## Lyophilized versus flash-frozen Acinetobacter baumannii AB472 cell pellets before bead-beating

Each of five LB cultures of a multi-drug resistant environmental Acinetobacter baumannii strain was split into two halves. One pellet was freeze-dried and the other flash-frozen in liquid nitrogen. Both were then bead-beaten and extracted identically. Because the two halves come from the same cells, any difference reflects how efficiently proteins were released and solubilised, not a change in the bacteria's biology.

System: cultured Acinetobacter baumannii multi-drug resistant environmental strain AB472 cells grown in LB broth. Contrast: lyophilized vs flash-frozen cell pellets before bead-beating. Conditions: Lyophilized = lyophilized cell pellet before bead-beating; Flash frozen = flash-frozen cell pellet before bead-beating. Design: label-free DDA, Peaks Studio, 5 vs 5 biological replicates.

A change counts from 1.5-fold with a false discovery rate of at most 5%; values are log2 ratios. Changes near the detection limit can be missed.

Of 1335 proteins compared, 132 were higher and 13 lower in “Lyophilized” than in “Flash frozen”.

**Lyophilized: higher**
Large ribosomal subunit protein uL2 (rplB): +5.8, 5/5 agree; Ferrous iron transport protein B (feoB): +5.6, 2/2 agree; DUF2750 domain-containing protein (FQU82_02268): +5.4, 3/3 agree; Small ribosomal subunit protein uS12 (rpsL): +5.3, 5/5 agree; Major fimbrial subunit SMF-1 (smf-1_2): +5.0, 2/2 agree; Acyl-coenzyme A dehydrogenase (fadE): +4.7, 4/4 agree; Small ribosomal subunit protein uS3 (rpsC): +4.5, 5/5 agree; Efflux pump membrane transporter (mexB_2): +4.4, 5/5 agree; Type VI secretion system baseplate subunit TssF (FQU82_01541): +4.3, 3/3 agree; Glutamate synthase domain-containing protein (FQU82_02360): +4.1, 3/3 agree; Glycine betaine transporter (FQU82_03624): +4.0, 4/4 agree; Alpha-ketoglutarate permease (kgtP_2): +4.0, 4/4 agree; Large ribosomal subunit protein bL35 (rpmI): +3.9, 5/5 agree; Spore coat protein U/FanG domain-containing protein (FQU82_02554): +3.7, 4/4 agree; Protein-export membrane protein SecF (secF): +3.7, 3/3 agree; Lipoprotein-releasing system transmembrane protein LolE (lolE): +3.7, 2/2 agree; Bacterioferritin (bfr_1): +3.6, 5/5 agree; SsrA-binding protein (smpB): +3.5, 3/3 agree; Protein translocase subunit SecD (secD): +3.5, 5/5 agree; Wzc (wzc): +3.4, 5/5 agree; Biopolymer transport protein ExbB (FQU82_00522): +3.3, 5/5 agree; Penicillin-binding protein 1A (mrcA): +3.2, 5/5 agree; Bifunctional uridylyltransferase/uridylyl-removing enzyme (glnD): +3.2, 5/5 agree; Nicotinate phosphoribosyltransferase (pncB2): +3.1, 3/3 agree; Small ribosomal subunit protein uS14 (rpsN): +3.1, 5/5 agree.
Amino-acid carrier protein AlsT (alsT): +3.1, 4/4 agree; ATP synthase subunit a (atpB): +3.1, 5/5 agree; Glycerol-3-phosphate acyltransferase (plsB): +3.0, 5/5 agree; Large ribosomal subunit protein bL20 (rplT): +3.0, 4/4 agree; Peptidase S49 domain-containing protein (FQU82_02968): +3.0, 5/5 agree; Cytochrome ubiquinol oxidase subunit I (FQU82_01723): +3.0, 5/5 agree; Large ribosomal subunit protein bL34 (rpmH): +2.9, 5/5 agree; Protein translocase subunit SecY (secY): +2.8, 5/5 agree; Large ribosomal subunit protein uL16 (rplP): +2.8, 5/5 agree; Membrane protein insertase YidC (yidC): +2.8, 5/5 agree; Glucose-6-phosphate isomerase (gpi): +2.8, 5/5 agree; Poly(A) polymerase I (pcnB): +2.7, 5/5 agree; Large ribosomal subunit protein bL17 (rplQ): +2.6, 5/5 agree; Type IV / VI secretion system DotU domain-containing protein (FQU82_01551): +2.6, 5/5 agree; Cytochrome bo(3) ubiquinol oxidase subunit 1 (cyoB): +2.6, 5/5 agree; ATP-dependent zinc metalloprotease FtsH (ftsH): +2.5, 5/5 agree; NADH-quinone oxidoreductase subunit A (ndhC): +2.5, 5/5 agree; Small ribosomal subunit protein uS4 (rpsD): +2.4, 5/5 agree; DUF1615 domain-containing protein (FQU82_02888): +2.4, 5/5 agree; Cytochrome bd ubiquinol oxidase subunit 1 (cydA): +2.4, 5/5 agree; Large ribosomal subunit protein bL28 (rpmB): +2.4, 5/5 agree; PDZ domain-containing protein (FQU82_02873): +2.4, 5/5 agree; NADPH-dependent stearoyl-CoA 9-desaturase (desA3_2): +2.3, 5/5 agree; Small ribosomal subunit protein uS9 (rpsI): +2.3, 5/5 agree; Small ribosomal subunit protein bS18 (rpsR): +2.2, 5/5 agree.
Small ribosomal subunit protein bS20 (rpsT): +2.2, 3/3 agree; Small ribosomal subunit protein bS21 (rpsU): +2.2, 5/5 agree; CBS domain-containing protein (FQU82_00276): +2.1, 4/4 agree; Small ribosomal subunit protein uS13 (rpsM): +2.1, 5/5 agree; Coenzyme A biosynthesis bifunctional protein CoaBC (coaBC): +2.0, 5/5 agree; 3-methylmercaptopropionyl-CoA dehydrogenase (dmdC_5): +2.0, 5/5 agree; Phospho-N-acetylmuramoyl-pentapeptide-transferase (mraY): +2.0, 3/3 agree; Quinoprotein glucose dehydrogenase (gcd): +2.0, 5/5 agree; Probable D-serine dehydratase (dsdA): +2.0, 5/5 agree; PNPLA domain-containing protein (FQU82_02581): +1.9, 5/5 agree; Acyl-CoA dehydrogenase (FQU82_02570): +1.9, 4/4 agree; UDP-glucose 6-dehydrogenase (ugd): +1.9, 5/5 agree; Large ribosomal subunit protein uL18 (rplR): +1.9, 5/5 agree; Probable cytosol aminopeptidase (pepA): +1.8, 5/5 agree; Pseudouridine synthase (rluB): +1.8, 5/5 agree; Large ribosomal subunit protein bL19 (rplS): +1.8, 5/5 agree; histidine kinase (rcsC_6): +1.8, 5/5 agree; Long-chain-fatty-acid--CoA ligase FadD17 (FQU82_00467): +1.7, 5/5 agree; Polyphosphate kinase (ppk_1): +1.7, 5/5 agree; Large ribosomal subunit protein uL15 (rplO): +1.7, 5/5 agree; Uncharacterized protein (FQU82_00654): +1.7, 5/5 agree; Oxidoreductase EphD (ephD): +1.7, 5/5 agree; ABC1 atypical kinase-like domain-containing protein (ubiB_1): +1.6, 5/5 agree; Signal peptidase I (lepB): +1.6, 5/5 agree; phosphoenolpyruvate--protein phosphotransferase (ptsP): +1.6, 5/5 agree.
Small ribosomal subunit protein uS19 (rpsS): +1.6, 5/5 agree; Probable malate:quinone oxidoreductase (mqo): +1.5, 5/5 agree; Translocation and assembly module TamB C-terminal domain-containing protein (FQU82_02451): +1.5, 5/5 agree; Small ribosomal subunit protein uS11 (rpsK): +1.5, 5/5 agree; DNA polymerase III subunit gamma/tau (ruvB_1): +1.5, 5/5 agree; YcxB family protein (FQU82_03158): +1.4, 5/5 agree; Lipopolysaccharide assembly protein A domain-containing protein (FQU82_01880): +1.4, 5/5 agree; Alpha/beta hydrolase (FQU82_03456): +1.3, 5/5 agree; 2-octaprenyl-6-methoxyphenol hydroxylase (ubiH): +1.3, 4/4 agree; Bifunctional protein PutA (putA): +1.3, 5/5 agree; Histidine ammonia-lyase (hutH): +1.3, 5/5 agree; NADH-quinone oxidoreductase subunit C/D (nuoC): +1.3, 5/5 agree; Ribonuclease R (rnr): +1.2, 5/5 agree; Large ribosomal subunit protein uL22 (rplV): +1.1, 5/5 agree; Large-conductance mechanosensitive channel (mscL): +1.1, 5/5 agree; Type VI secretion system-associated protein TagF (FQU82_01545): +1.1, 5/5 agree; Penicillin-binding protein 1B (mrcB): +1.0, 5/5 agree; Membrane fusion protein (MFP) family protein (prsE): +1.0, 5/5 agree; Small ribosomal subunit protein uS7 (rpsG): +1.0, 5/5 agree; Ubiquinol oxidase subunit 2 (cyoA): +1.0, 5/5 agree; ribonucleoside-diphosphate reductase (nrdB): +1.0, 5/5 agree; RNA polymerase-associated protein RapA (rapA): +0.9, 5/5 agree; DNA mismatch repair protein MutS (mutS): +0.9, 5/5 agree; N-acetylmuramate/N-acetylglucosamine kinase (amgK): +0.9, 5/5 agree; 16S rRNA (cytosine(967)-C(5))-methyltransferase (rsmB): +0.9, 5/5 agree.
Methionine--tRNA ligase (metG): +0.8, 5/5 agree; DNA topoisomerase 4 subunit A (parC): +0.8, 5/5 agree; Isoleucine--tRNA ligase (ileS): +0.8, 5/5 agree; Large ribosomal subunit protein bL27 (rpmA): +0.7, 5/5 agree; Adenylosuccinate lyase (purB): +0.7, 5/5 agree; Glutamate--tRNA ligase (gltX): +0.7, 5/5 agree; Large ribosomal subunit protein uL30 (rpmD): +0.7, 5/5 agree; N-acetyl-gamma-glutamyl-phosphate reductase (argC): +0.7, 5/5 agree; Indolepyruvate ferredoxin oxidoreductase family protein (FQU82_01652): +0.7, 5/5 agree; phosphomannomutase (pgm): +0.6, 5/5 agree; Serine endoprotease DegS (degS): +0.6, 5/5 agree; Amine oxidase domain-containing protein (FQU82_03594): +0.6, 5/5 agree; Citrate synthase (gltA): +0.6, 5/5 agree.

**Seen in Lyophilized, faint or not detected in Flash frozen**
Na(+)/H(+) antiporter NhaP (nhaP): 5/5 replicates; Probable potassium transport system protein Kup (kup): 5/5 replicates; Phosphate transporter (pitA): 5/5 replicates; LptG (lptG): 5/5 replicates; Cation/proton antiporter YbaL (ybaL): 5/5 replicates; CYTH and CHAD domain-containing protein (FQU82_02860): 5/5 replicates; Inner membrane protein YedI (yedI): 5/5 replicates; DUF4175 domain-containing protein (FQU82_03714): 5/5 replicates; Polyphosphate kinase (ppk_2): 5/5 replicates; histidine kinase (sasA_2): 5/5 replicates; Long-chain-fatty-acid--AMP ligase FadD32 (FQU82_00199): 4/5 replicates; Lipopolysaccharide export system permease protein LptF (lptF): 5/5 replicates; Probable GTP-binding protein EngB (engB): 5/5 replicates.
NADH-quinone oxidoreductase subunit N (nuoN): 4/5 replicates; Endonuclease/exonuclease/phosphatase domain-containing protein (FQU82_00497): 5/5 replicates; DNA polymerase III subunit alpha (dnaE): 4/5 replicates; Peptidoglycan D,D-transpeptidase MrdA (mrdA): 4/5 replicates; Heme biosynthesis protein HemY (FQU82_00336): 4/5 replicates; NADH-quinone oxidoreductase subunit J (nuoJ): 4/5 replicates.

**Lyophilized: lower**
Histidine phosphatase family protein (FQU82_02202): -2.9, 3/3 agree; Glutathione S-transferase GST-6.0 (gstB_2): -1.8, 5/5 agree; Threonylcarbamoyl-AMP synthase (tsaC): -1.6, 5/5 agree; 3',5'-cyclic adenosine monophosphate phosphodiesterase CpdA (cpdA_1): -1.3, 5/5 agree; HTH-type transcriptional regulator IscR (iscR_1): -1.3, 5/5 agree; Ferric aerobactin receptor (iutA_1): -1.0, 5/5 agree; UDP-N-acetylmuramoylalanine--D-glutamate ligase (murD): -1.0, 5/5 agree; Disulfide-bond oxidoreductase YfcG (yfcG_1): -0.8, 5/5 agree; N5-carboxyaminoimidazole ribonucleotide mutase (purE): -0.8, 5/5 agree; Pirin family protein (FQU82_00221): -0.8, 5/5 agree; Ferric uptake regulation protein (fur): -0.8, 5/5 agree; DUF7944 domain-containing protein (FQU82_02827): -0.7, 5/5 agree; Carbamoyl phosphate synthase small chain (carA): -0.6, 5/5 agree.

The proteins recovered better after freeze-drying include many integral inner-membrane transporters and translocases, such as FeoB, an RND efflux pump, SecD/SecF, LolE, ExbB and the LPS export permeases LptF and LptG, together with several ribosomal proteins. These differences describe extraction bias and should not be read as changes in expression.